== Felis catus SQOR (Sulfide quinone oxidoreductase) ==

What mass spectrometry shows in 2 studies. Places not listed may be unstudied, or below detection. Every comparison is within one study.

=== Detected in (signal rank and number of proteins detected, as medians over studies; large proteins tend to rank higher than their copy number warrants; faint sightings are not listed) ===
oocytes; no. 88 of 3200 (1 study)
connective tissue; no. 1100 of 1800 (1 study)
skeletal muscle; no. 1200 of 2100 (1 study)